## Protein differences between human colorectal carcinoma and colorectal adenoma tissue (rows 1–278 of 556)

Fresh-frozen specimens of colorectal carcinoma were compared with colorectal adenomas, the benign precursor lesions from which most colorectal cancers arise. All adenomas were larger than 1 cm and therefore classed as advanced adenomas. Whole tissue sections were lysed, separated on a gel from which each sample lane was cut as a single band, digested and measured by data-independent acquisition mass spectrometry.

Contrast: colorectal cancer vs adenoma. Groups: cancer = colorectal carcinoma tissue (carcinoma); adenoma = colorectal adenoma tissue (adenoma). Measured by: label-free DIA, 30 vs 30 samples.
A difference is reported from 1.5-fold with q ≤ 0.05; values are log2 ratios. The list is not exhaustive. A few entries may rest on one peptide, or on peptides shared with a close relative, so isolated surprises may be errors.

Of 4548 proteins compared, 287 were higher and 269 lower in “cancer” than in “adenoma”.

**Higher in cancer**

| Symbol | Accession | Name | Log2 fold change | Consistent replicates |
| --- | --- | --- | --- | --- |
| NXPE1 | Q8N323 | NXPE family member 1 | +2.8 | 24/25 |
| VCAN | P13611 | Versican core protein | +2.5 | 29/30 |
| IFITM1 | P13164 | Interferon-induced transmembrane protein 1 | +2.4 | 22/27 |
| DPEP1 | P16444 | Dipeptidase 1 | +2.4 | 21/23 |
| BGN | P21810 | Biglycan | +2.3 | 29/30 |
| AZU1 | P20160 | Azurocidin | +2.3 | 25/27 |
| CEACAM6 | P40199 | Cell adhesion molecule CEACAM6 | +2.2 | 24/24 |
| TMF1 | P82094 | TATA element modulatory factor | +2.2 | 17/21 |
| RCN3 | Q96D15 | Reticulocalbin-3 | +2.2 | 29/29 |
| FN1 | P02751 | Fibronectin | +2.1 | 30/30 |
| SCO2 | O43819 | Protein SCO2 homolog, mitochondrial | +2.1 | 8/9 |
| COL12A1 | Q99715 | Collagen alpha-1(XII) chain | +2.1 | 29/30 |
| LTF | P02788 | Lactotransferrin | +2.1 | 30/30 |
| MPO | P05164 | Myeloperoxidase | +2.1 | 29/30 |
| GIGYF2 | Q6Y7W6 | GRB10-interacting GYF protein 2 | +2.1 | 29/29 |
| S100A9 | P06702 | Protein S100-A9 | +2.1 | 28/30 |
| IGFBP7 | Q16270 | Insulin-like growth factor-binding protein 7 | +2.1 | 30/30 |
| FBLN2 | P98095 | Fibulin-2 | +2.0 | 29/30 |
| CTSG | P08311 | Cathepsin G | +2.0 | 26/30 |
| POSTN | Q15063 | Periostin | +2.0 | 29/30 |
| COL3A1 | P02461 | Collagen alpha-1(III) chain | +2.0 | 25/25 |
| PCOLCE | Q15113 | Procollagen C-endopeptidase enhancer 1 | +2.0 | 29/29 |
| TMPRSS2 | O15393 | Transmembrane protease serine 2 | +1.9 | 20/20 |
| MMP2 | P08253 | 72 kDa type IV collagenase | +1.9 | 26/29 |
| FBLN1 | P23142 | Fibulin-1 | +1.9 | 30/30 |
| COL1A1 | P02452 | Collagen alpha-1(I) chain | +1.9 | 29/30 |
| GPX8 | Q8TED1 | Probable glutathione peroxidase 8 | +1.8 | 17/18 |
| SPARC | P09486 | SPARC | +1.8 | 29/29 |
| CEACAM5 | P06731 | Cell adhesion molecule CEACAM5 | +1.8 | 26/30 |
| ELANE | P08246 | Neutrophil elastase | +1.8 | 22/27 |
| CRTAP | O75718 | Cartilage-associated protein | +1.7 | 27/28 |
| MAP3K20 | Q9NYL2 | Mitogen-activated protein kinase kinase kinase 20 | +1.7 | 18/19 |
| CALD1 | Q05682 | Caldesmon | +1.7 | 30/30 |
| UBFD1 | O14562 | Ubiquitin domain-containing protein UBFD1 | +1.7 | 15/17 |
| TNC | P24821 | Tenascin | +1.6 | 27/30 |
| NOSTRIN | Q8IVI9 | Nostrin | +1.6 | 6/7 |
| COL14A1 | Q05707 | Collagen alpha-1(XIV) chain | +1.6 | 28/30 |
| MFGE8 | Q08431 | Lactadherin | +1.6 | 27/29 |
| COL1A2 | P08123 | Collagen alpha-2(I) chain | +1.6 | 29/30 |
| LTBP1 | Q14766 | Latent-transforming growth factor beta-binding protein 1 | +1.5 | 29/29 |
| SIRPA/SIRPB1 | P78324 | Tyrosine-protein phosphatase non-receptor type substrate 1 | +1.5 | 17/18 |
| PDGFRB | P09619 | Platelet-derived growth factor receptor beta | +1.5 | 21/22 |
| NXN | Q6DKJ4 | Nucleoredoxin | +1.5 | 15/15 |
| ANPEP | P15144 | Aminopeptidase N | +1.5 | 26/29 |
| DPYSL3 | Q14195 | Dihydropyrimidinase-related protein 3 | +1.5 | 30/30 |
| FKBP10 | Q96AY3 | Peptidyl-prolyl cis-trans isomerase FKBP10 | +1.4 | 29/30 |
| C8A | P07357 | Complement component C8 alpha chain | +1.4 | 30/30 |
| PROCR | Q9UNN8 | Endothelial protein C receptor | +1.4 | 16/21 |
| CES1 | P23141 | Liver carboxylesterase 1 | +1.4 | 21/29 |
| S100A8 | P05109 | Protein S100-A8 | +1.4 | 21/26 |
| CNN1 | P51911 | Calponin-1 | +1.4 | 28/30 |
| MNDA | P41218 | Myeloid cell nuclear differentiation antigen | +1.4 | 29/30 |
| ITGAM | P11215 | Integrin alpha-M | +1.4 | 29/30 |
| CFHR1 | Q03591 | Complement factor H-related protein 1 | +1.4 | 29/30 |
| PRTN3 | P24158 | Myeloblastin | +1.4 | 29/29 |
| PLOD1 | Q02809 | Procollagen-lysine,2-oxoglutarate 5-dioxygenase 1 | +1.4 | 28/28 |
| PROM1 | O43490 | Prominin-1 | +1.3 | 22/22 |
| C1S | P09871 | Complement C1s subcomponent | +1.3 | 30/30 |
| PLOD2 | O00469 | Procollagen-lysine,2-oxoglutarate 5-dioxygenase 2 | +1.3 | 30/30 |
| OLFML1 | Q6UWY5 | Olfactomedin-like protein 1 | +1.3 | 17/19 |
| MMP8 | P22894 | Neutrophil collagenase | +1.3 | 22/25 |
| P3H1 | Q32P28 | Prolyl 3-hydroxylase 1 | +1.3 | 27/29 |
| GPR180 | Q86V85 | Integral membrane protein GPR180 | +1.3 | 20/20 |
| ICAM1 | P05362 | Intercellular adhesion molecule 1 | +1.3 | 29/30 |
| PDLIM4 | P50479 | PDZ and LIM domain protein 4 | +1.3 | 30/30 |
| USP40 | Q9NVE5 | Ubiquitin carboxyl-terminal hydrolase 40 | +1.3 | 18/21 |
| EFEMP2 | O95967 | EGF-containing fibulin-like extracellular matrix protein 2 | +1.3 | 29/29 |
| ASPN | Q9BXN1 | Asporin | +1.3 | 18/22 |
| TPM4 | P67936 | Tropomyosin alpha-4 chain | +1.3 | 30/30 |
| LUM | P51884 | Lumican | +1.2 | 27/30 |
| ARID2 | Q68CP9 | AT-rich interactive domain-containing protein 2 | +1.2 | 21/23 |
| GGT5 | P36269 | Glutathione hydrolase 5 proenzyme | +1.2 | 25/27 |
| STOM | P27105 | Stomatin | +1.2 | 29/30 |
| PPP1R18 | Q6NYC8 | Phostensin | +1.2 | 29/30 |
| FLNC | Q14315 | Filamin-C | +1.2 | 28/30 |
| MFAP2 | P55001 | Microfibrillar-associated protein 2 | +1.2 | 25/29 |
| FLNA | P21333 | Filamin-A | +1.2 | 28/30 |
| SERPINF1 | P36955 | Pigment epithelium-derived factor | +1.2 | 30/30 |
| FKBP9 | O95302 | Peptidyl-prolyl cis-trans isomerase FKBP9 | +1.2 | 29/30 |
| LRCH1 | Q9Y2L9 | Leucine-rich repeat and calponin homology domain-containing protein 1 | +1.2 | 25/30 |
| EFEMP1 | Q12805 | EGF-containing fibulin-like extracellular matrix protein 1 | +1.2 | 30/30 |
| LGALS1 | P09382 | Galectin-1 | +1.2 | 30/30 |
| MX1 | P20591 | Interferon-induced GTP-binding protein Mx1 | +1.2 | 23/24 |
| NNMT | P40261 | Nicotinamide N-methyltransferase | +1.2 | 28/30 |
| TGM2 | P21980 | Protein-glutamine gamma-glutamyltransferase 2 | +1.2 | 30/30 |
| NT5E | P21589 | 5'-nucleotidase | +1.1 | 25/28 |
| BAIAP2 | Q9UQB8 | BAR/IMD domain-containing adapter protein 2 | +1.1 | 20/23 |
| SERPINH1 | P50454 | Serpin H1 | +1.1 | 30/30 |
| SCRN1 | Q12765 | Secernin-1 | +1.1 | 26/30 |
| CEACAM1 | P13688 | Cell adhesion molecule CEACAM1 | +1.1 | 23/25 |
| GBP5 | Q96PP8 | Guanylate-binding protein 5 | +1.1 | 18/20 |
| ITIH1 | P19827 | Inter-alpha-trypsin inhibitor heavy chain H1 | +1.1 | 30/30 |
| APCS | P02743 | Serum amyloid P-component | +1.1 | 29/30 |
| GPX3 | P22352 | Glutathione peroxidase 3 | +1.1 | 22/24 |
| NID2 | Q14112 | Nidogen-2 | +1.1 | 29/30 |
| BST1 | Q10588 | ADP-ribosyl cyclase/cyclic ADP-ribose hydrolase 2 | +1.1 | 27/29 |
| VTN | P04004 | Vitronectin | +1.1 | 28/30 |
| ATRX | P46100 | Transcriptional regulator ATRX | +1.1 | 23/25 |
| MMP9 | P14780 | Matrix metalloproteinase-9 | +1.1 | 26/30 |
| CDK2 | P24941 | Cyclin-dependent kinase 2 | +1.1 | 18/20 |
| C1QC | P02747 | Complement C1q subcomponent subunit C | +1.1 | 28/30 |
| FGB | P02675 | Fibrinogen beta chain | +1.1 | 28/30 |
| TPX2 | Q9ULW0 | Targeting protein for Xklp2 | +1.1 | 17/18 |
| MAP1LC3B2/MAP1LC3B/MAP1LC3A | A6NCE7 | Microtubule-associated protein 1 light chain 3 beta 2 | +1.1 | 16/17 |
| CDC34 | P49427 | Ubiquitin-conjugating enzyme E2 R1 | +1.1 | 19/24 |
| HSPB1 | P04792 | Heat shock protein beta-1 | +1.0 | 28/30 |
| TMEM43 | Q9BTV4 | Transmembrane protein 43 | +1.0 | 28/30 |
| FBN1 | P35555 | Fibrillin-1 | +1.0 | 27/30 |
| THY1 | P04216 | Thy-1 membrane glycoprotein | +1.0 | 27/28 |
| TYMP | P19971 | Thymidine phosphorylase | +1.0 | 28/30 |
| PGLYRP1 | O75594 | Peptidoglycan recognition protein 1 | +1.0 | 21/23 |
| CLU | P10909 | Clusterin | +1.0 | 27/30 |
| ITGB2 | P05107 | Integrin beta-2 | +1.0 | 24/30 |
| MGAT5 | Q09328 | Alpha-1,6-mannosylglycoprotein 6-beta-N-acetylglucosaminyltransferase A | +1.0 | 23/24 |
| DBN1 | Q16643 | Drebrin | +1.0 | 30/30 |
| ITGA1 | P56199 | Integrin alpha-1 | +1.0 | 26/29 |
| ITGA5 | P08648 | Integrin alpha-5 | +1.0 | 25/28 |
| ACSL4 | O60488 | Long-chain-fatty-acid--CoA ligase 4 | +1.0 | 29/30 |
| PTK7 | Q13308 | Inactive tyrosine-protein kinase 7 | +1.0 | 26/28 |
| PALLD | Q8WX93 | Palladin | +1.0 | 29/30 |
| TBC1D2B | Q9UPU7 | TBC1 domain family member 2B | +1.0 | 27/30 |
| PDLIM7 | Q9NR12 | PDZ and LIM domain protein 7 | +1.0 | 28/30 |
| NEXN | Q0ZGT2 | Nexilin | +1.0 | 24/27 |
| NUP210 | Q8TEM1 | Nuclear pore membrane glycoprotein 210 | +0.9 | 27/30 |
| B3GAT3 | O94766 | Galactosylgalactosylxylosylprotein 3-beta-glucuronosyltransferase 3 | +0.9 | 21/23 |
| CSRP2 | Q16527 | Cysteine and glycine-rich protein 2 | +0.9 | 28/30 |
| FYCO1 | Q9BQS8 | FYVE and coiled-coil domain-containing protein 1 | +0.9 | 24/29 |
| RRM2 | P31350 | Ribonucleoside-diphosphate reductase subunit M2 | +0.9 | 28/28 |
| FBN2 | P35556 | Fibrillin-2 | +0.9 | 27/30 |
| P4HA1 | P13674 | Prolyl 4-hydroxylase subunit alpha-1 | +0.9 | 30/30 |
| MAP3K19 | Q56UN5 | Mitogen-activated protein kinase kinase kinase 19 | +0.9 | 20/21 |
| EMILIN1 | Q9Y6C2 | EMILIN-1 | +0.9 | 28/30 |
| P4HA2 | O15460 | Prolyl 4-hydroxylase subunit alpha-2 | +0.9 | 28/30 |
| FCGR3A | P08637 | Low affinity immunoglobulin gamma Fc region receptor III-A | +0.9 | 27/28 |
| RIPK2 | O43353 | Receptor-interacting serine/threonine-protein kinase 2 | +0.9 | 18/19 |
| TPM2 | P07951 | Tropomyosin beta chain | +0.9 | 28/30 |
| TTC39B | Q5VTQ0 | Tetratricopeptide repeat protein 39B | +0.9 | 9/10 |
| C6 | P13671 | Complement component C6 | +0.9 | 27/29 |
| NME1 | P15531 | Nucleoside diphosphate kinase A | +0.9 | 14/17 |

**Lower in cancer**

| Gene name | Protein id | Protein | Log2 fold change | Consistent replicates |
| --- | --- | --- | --- | --- |
| HMGCS2 | P54868 | Hydroxymethylglutaryl-CoA synthase, mitochondrial | -3.5 | 26/28 |
| CLCA1 | A8K7I4 | Calcium-activated chloride channel regulator 1 | -3.3 | 28/30 |
| FCGBP | Q9Y6R7 | IgGFc-binding protein | -2.8 | 28/30 |
| CLCA4 | Q14CN2 | Calcium-activated chloride channel regulator 4 | -2.6 | 15/15 |
| WFDC2 | Q14508 | WAP four-disulfide core domain protein 2 | -2.5 | 4/4 |
| ADGRV1 | Q8WXG9 | Adhesion G-protein coupled receptor V1 | -2.3 | 11/11 |
| CKB | P12277 | Creatine kinase B-type | -2.2 | 29/30 |
| SELENBP1 | Q13228 | Methanethiol oxidase | -2.1 | 30/30 |
| FAP | Q12884 | Prolyl endopeptidase FAP | -2.0 | 21/21 |
| FAM3D | Q96BQ1 | Protein FAM3D | -1.9 | 29/30 |
| GNL3L | Q9NVN8 | Guanine nucleotide-binding protein-like 3-like protein | -1.9 | 18/20 |
| IRAG2 | Q12912 | Inositol 1,4,5-triphosphate receptor associated 2 | -1.8 | 18/25 |
| MUC2 | Q02817 | Mucin-2 | -1.8 | 20/26 |
| ALDH6A1 | Q02252 | Methylmalonate-semialdehyde/malonate-semialdehyde dehydrogenase [acylating], mitochondrial | -1.7 | 30/30 |
| IGFBP2 | P18065 | Insulin-like growth factor-binding protein 2 | -1.7 | 17/18 |
| TMEM30B | Q3MIR4 | Cell cycle control protein 50B | -1.6 | 14/16 |
| MISP3 | Q96FF7 | Uncharacterized protein MISP3 | -1.6 | 10/10 |
| SEPTIN5 | Q99719 | Septin-5 | -1.5 | 22/26 |
| PPP1R12B | O60237 | Protein phosphatase 1 regulatory subunit 12B | -1.4 | 10/14 |
| ACADS | P16219 | Short-chain specific acyl-CoA dehydrogenase, mitochondrial | -1.4 | 29/30 |
| RABL6 | Q3YEC7 | Rab-like protein 6 | -1.4 | 23/27 |
| SLC12A2 | P55011 | Solute carrier family 12 member 2 | -1.4 | 29/30 |
| PCK2 | Q16822 | Phosphoenolpyruvate carboxykinase [GTP], mitochondrial | -1.3 | 29/30 |
| SYTL1 | Q8IYJ3 | Synaptotagmin-like protein 1 | -1.3 | 13/15 |
| ACO2 | Q99798 | Aconitate hydratase, mitochondrial | -1.3 | 30/30 |
| JCHAIN | P01591 | Immunoglobulin J chain | -1.3 | 25/30 |
| MZB1 | Q8WU39 | Marginal zone B- and B1-cell-specific protein | -1.3 | 20/27 |
| ATP8B1 | O43520 | Phospholipid-transporting ATPase IC | -1.3 | 24/24 |
| PCCB | P05166 | Propionyl-CoA carboxylase beta chain, mitochondrial | -1.3 | 29/30 |
| GPA33 | Q99795 | Cell surface A33 antigen | -1.3 | 28/29 |
| APOBR | Q0VD83 | Apolipoprotein B receptor | -1.3 | 29/29 |
| ACSM3 | Q53FZ2 | Acyl-coenzyme A synthetase ACSM3, mitochondrial | -1.3 | 14/15 |
| HECTD4 | Q9Y4D8 | Probable E3 ubiquitin-protein ligase HECTD4 | -1.3 | 25/29 |
| L2HGDH | Q9H9P8 | L-2-hydroxyglutarate dehydrogenase, mitochondrial | -1.3 | 20/22 |
| TRPM4 | Q8TD43 | Transient receptor potential cation channel subfamily M member 4 | -1.3 | 26/27 |
| EPHX2 | P34913 | Bifunctional epoxide hydrolase 2 | -1.2 | 27/29 |
| AOC1 | P19801 | Diamine oxidase [copper-containing] | -1.2 | 25/30 |
| ELAPOR1 | Q6UXG2 | Endosome/lysosome-associated apoptosis and autophagy regulator 1 | -1.2 | 11/14 |
| PCCA | P05165 | Propionyl-CoA carboxylase alpha chain, mitochondrial | -1.2 | 28/30 |
| LGALS4 | P56470 | Galectin-4 | -1.2 | 28/30 |
| PDLIM2 | Q96JY6 | PDZ and LIM domain protein 2 | -1.2 | 26/29 |
| CHDH | Q8NE62 | Choline dehydrogenase, mitochondrial | -1.2 | 29/30 |
| GUSB | P08236 | Beta-glucuronidase | -1.2 | 28/30 |
| VWA5A | O00534 | von Willebrand factor A domain-containing protein 5A | -1.2 | 28/30 |
| ACAD8 | Q9UKU7 | Isobutyryl-CoA dehydrogenase, mitochondrial | -1.2 | 29/29 |
| NUBPL | Q8TB37 | Iron-sulfur cluster transfer protein NUBPL | -1.2 | 4/4 |
| ST6GALNAC1 | Q9NSC7 | Alpha-N-acetylgalactosaminide alpha-2,6-sialyltransferase 1 | -1.2 | 14/14 |
| SLC39A5 | Q6ZMH5 | Zinc transporter ZIP5 | -1.1 | 7/7 |
| ACSF2 | Q96CM8 | Medium-chain acyl-CoA ligase ACSF2, mitochondrial | -1.1 | 26/29 |
| SUCLG2 | Q96I99 | Succinate--CoA ligase [GDP-forming] subunit beta, mitochondrial | -1.1 | 30/30 |
| DBT | P11182 | Lipoamide acyltransferase component of branched-chain alpha-keto acid dehydrogenase complex, mitochondrial | -1.1 | 27/28 |
| ETFDH | Q16134 | Electron transfer flavoprotein-ubiquinone oxidoreductase, mitochondrial | -1.1 | 29/30 |
| ENTPD5 | O75356 | Nucleoside diphosphate phosphatase ENTPD5 | -1.1 | 23/24 |
| ACOT1 | Q86TX2 | Acyl-coenzyme A thioesterase 1 | -1.1 | 28/29 |
| BDH1 | Q02338 | D-beta-hydroxybutyrate dehydrogenase, mitochondrial | -1.1 | 30/30 |
| PIGR | P01833 | Polymeric immunoglobulin receptor | -1.1 | 24/28 |
| MCEE | Q96PE7 | Methylmalonyl-CoA epimerase, mitochondrial | -1.1 | 12/12 |
| GPD1L | Q8N335 | Glycerol-3-phosphate dehydrogenase 1-like protein | -1.1 | 30/30 |
| PCK1 | P35558 | Phosphoenolpyruvate carboxykinase, cytosolic [GTP] | -1.1 | 28/29 |
| SDHB | P21912 | Succinate dehydrogenase [ubiquinone] iron-sulfur subunit, mitochondrial | -1.1 | 30/30 |
| SULT1B1 | O43704 | Sulfotransferase 1B1 | -1.1 | 18/22 |
| ATP2A3 | Q93084 | Sarcoplasmic/endoplasmic reticulum calcium ATPase 3 | -1.1 | 28/28 |
| FAM162A | Q96A26 | Protein FAM162A | -1.1 | 29/30 |
| SLC44A1 | Q8WWI5 | Choline transporter-like protein 1 | -1.1 | 27/28 |
| SQOR | Q9Y6N5 | Sulfide:quinone oxidoreductase, mitochondrial | -1.1 | 29/30 |
| GMDS | O60547 | GDP-mannose 4,6 dehydratase | -1.1 | 30/30 |
| HADH | Q16836 | Hydroxyacyl-coenzyme A dehydrogenase, mitochondrial | -1.0 | 30/30 |
| UTP11 | Q9Y3A2 | Probable U3 small nucleolar RNA-associated protein 11 | -1.0 | 20/21 |
| MCCC1 | Q96RQ3 | Methylcrotonoyl-CoA carboxylase subunit alpha, mitochondrial | -1.0 | 28/30 |
| CPT2 | P23786 | Carnitine O-palmitoyltransferase 2, mitochondrial | -1.0 | 29/30 |
| ACADVL | P49748 | Very long-chain specific acyl-CoA dehydrogenase, mitochondrial | -1.0 | 30/30 |
| PTGR3 | Q8N4Q0 | Prostaglandin reductase 3 | -1.0 | 26/27 |
| CKMT1A | P12532 | Creatine kinase U-type, mitochondrial | -1.0 | 27/30 |
| MLPH | Q9BV36 | Melanophilin | -1.0 | 9/10 |
| TMEM11 | P17152 | Transmembrane protein 11, mitochondrial | -1.0 | 14/18 |
| NPNT | Q6UXI9 | Nephronectin | -1.0 | 12/16 |
| HID1 | Q8IV36 | Protein HID1 | -1.0 | 19/25 |
| BCAS1 | O75363 | Breast carcinoma-amplified sequence 1 | -1.0 | 18/21 |
| AUH | Q13825 | Methylglutaconyl-CoA hydratase, mitochondrial | -1.0 | 26/29 |
| ATP5F1B | P06576 | ATP synthase F(1) complex subunit beta, mitochondrial | -1.0 | 30/30 |
| ATP5F1A | P25705 | ATP synthase F(1) complex subunit alpha, mitochondrial | -1.0 | 30/30 |
| PPP1R1B | Q9UD71 | Protein phosphatase 1 regulatory subunit 1B | -1.0 | 23/24 |
| NIPSNAP3A | Q9UFN0 | Protein NipSnap homolog 3A | -1.0 | 25/29 |
| NHSL3 | Q9P206 | NHS-like protein 3 | -1.0 | 9/10 |
| TST | Q16762 | Thiosulfate sulfurtransferase | -1.0 | 28/30 |
| NUDT8 | Q8WV74 | Mitochondrial coenzyme A diphosphatase NUDT8 | -1.0 | 17/20 |
| COQ6 | Q9Y2Z9 | Ubiquinone biosynthesis monooxygenase COQ6, mitochondrial | -1.0 | 30/30 |
| P0DOX2 | P0DOX2 | Immunoglobulin alpha-2 heavy chain | -1.0 | 23/30 |
| HSCB | Q8IWL3 | Iron-sulfur cluster co-chaperone protein HscB | -1.0 | 24/25 |
| ADH1C | P00326 | Alcohol dehydrogenase 1C | -1.0 | 19/23 |
| FAM98C | Q17RN3 | Protein FAM98C | -0.9 | 11/12 |
| ACADSB | P45954 | Short/branched chain specific acyl-CoA dehydrogenase, mitochondrial | -0.9 | 27/30 |
| ALDH1B1 | P30837 | Aldehyde dehydrogenase X, mitochondrial | -0.9 | 28/30 |
| ALDH5A1 | P51649 | Succinate-semialdehyde dehydrogenase, mitochondrial | -0.9 | 25/29 |
| NDRG2 | Q9UN36 | Protein NDRG2 | -0.9 | 26/30 |
| DMAC2L | Q99766 | ATP synthase subunit s, mitochondrial | -0.9 | 18/18 |
| GPC3 | P51654 | Glypican-3 | -0.9 | 11/14 |
| SNF8 | Q96H20 | Vacuolar-sorting protein SNF8 | -0.9 | 23/30 |
| ITGA6 | P23229 | Integrin alpha-6 | -0.9 | 28/30 |
| LIMA1 | Q9UHB6 | LIM domain and actin-binding protein 1 | -0.9 | 27/30 |
| ALDH3A2 | P51648 | Aldehyde dehydrogenase family 3 member A2 | -0.9 | 27/30 |
| ATP5PO | P48047 | ATP synthase peripheral stalk subunit OSCP, mitochondrial | -0.9 | 30/30 |
| THNSL1 | Q8IYQ7 | Threonine synthase-like 1 | -0.9 | 28/29 |
| ECI2 | O75521 | Enoyl-CoA delta isomerase 2 | -0.9 | 25/26 |
| HSDL2 | Q6YN16 | Hydroxysteroid dehydrogenase-like protein 2 | -0.9 | 29/30 |
| HSD11B2 | P80365 | 11-beta-hydroxysteroid dehydrogenase type 2 | -0.9 | 17/21 |
| SIRT3 | Q9NTG7 | NAD-dependent protein deacetylase sirtuin-3, mitochondrial | -0.9 | 25/26 |
| PRDX5 | P30044 | Peroxiredoxin-5, mitochondrial | -0.9 | 24/30 |
| PISD | Q9UG56 | Phosphatidylserine decarboxylase proenzyme, mitochondrial | -0.9 | 18/20 |
| FAM83E | Q2M2I3 | Protein FAM83E | -0.9 | 6/8 |
| SPRYD4 | Q8WW59 | SPRY domain-containing protein 4 | -0.9 | 7/8 |
| LLGL2 | Q6P1M3 | LLGL scribble cell polarity complex component 2 | -0.9 | 29/30 |
| SIGIRR | Q6IA17 | Single Ig IL-1-related receptor | -0.9 | 20/23 |
| CMPK1 | P30085 | UMP-CMP kinase | -0.9 | 29/30 |
| GPX2 | P18283 | Glutathione peroxidase 2 | -0.9 | 27/30 |
| FABP2 | P12104 | Fatty acid-binding protein, intestinal | -0.9 | 15/17 |
| LARS2 | Q15031 | Leucine--tRNA ligase, mitochondrial | -0.9 | 27/30 |
| GALNT6 | Q8NCL4 | Polypeptide N-acetylgalactosaminyltransferase 6 | -0.9 | 21/23 |
| OXSM | Q9NWU1 | 3-oxoacyl-[acyl-carrier-protein] synthase, mitochondrial | -0.9 | 23/28 |
| MAOA | P21397 | Amine oxidase [flavin-containing] A | -0.9 | 27/30 |
| TARS2 | Q9BW92 | Threonine--tRNA ligase, mitochondrial | -0.9 | 25/29 |
| DCTD | P32321 | Deoxycytidylate deaminase | -0.9 | 20/25 |
| BCAT2 | O15382 | Branched-chain-amino-acid aminotransferase, mitochondrial | -0.9 | 29/30 |
| GATD3 | P0DPI2 | Glutamine amidotransferase-like class 1 domain-containing protein 3, mitochondrial | -0.9 | 24/29 |
| CASP1 | P29466 | Caspase-1 | -0.9 | 22/29 |
| B3GNT6 | Q6ZMB0 | Acetylgalactosaminyl-O-glycosyl-glycoprotein beta-1,3-N-acetylglucosaminyltransferase | -0.9 | 8/8 |
| SMAGP | Q0VAQ4 | Small cell adhesion glycoprotein | -0.9 | 16/17 |
| SLC25A24 | Q6NUK1 | Mitochondrial adenyl nucleotide antiporter SLC25A24 | -0.9 | 29/30 |
| CLYBL | Q8N0X4 | Citramalyl-CoA lyase, mitochondrial | -0.9 | 20/23 |
| HIBCH | Q6NVY1 | 3-hydroxyisobutyryl-CoA hydrolase, mitochondrial | -0.8 | 29/30 |
| ALDH3B1 | P43353 | Aldehyde dehydrogenase family 3 member B1 | -0.8 | 24/25 |
| HSD17B8 | Q92506 | (3R)-3-hydroxyacyl-CoA dehydrogenase | -0.8 | 29/29 |
| COQ8A | Q8NI60 | Atypical kinase COQ8A, mitochondrial | -0.8 | 27/30 |
| STARD10 | Q9Y365 | START domain-containing protein 10 | -0.8 | 30/30 |
| DLST | P36957 | Dihydrolipoyllysine-residue succinyltransferase component of 2-oxoglutarate dehydrogenase complex, mitochondrial | -0.8 | 30/30 |
| SUOX | P51687 | Sulfite oxidase, mitochondrial | -0.8 | 14/16 |
| IGHA1 | P01876 | Immunoglobulin heavy constant alpha 1 | -0.8 | 25/30 |
| CMAS | Q8NFW8 | N-acylneuraminate cytidylyltransferase | -0.8 | 29/30 |
| ATP1B1 | P05026 | Sodium/potassium-transporting ATPase subunit beta-1 | -0.8 | 27/30 |

Proteins higher in carcinoma are dominated by extracellular matrix and stromal components such as collagens I, III and XII, versican, biglycan, periostin, SPARC and fibronectin, together with neutrophil granule proteins including myeloperoxidase, azurocidin, cathepsin G and lactotransferrin. Proteins lower in carcinoma include goblet-cell and mucus components (MUC2, CLCA1, FCGBP, FAM3D) and mitochondrial metabolic enzymes such as HMGCS2, consistent with loss of differentiated colonic epithelial functions. Carcinomas contain more desmoplastic stroma and infiltrating immune cells than adenomas, so many of these differences reflect tissue composition rather than changes within the tumour cells themselves.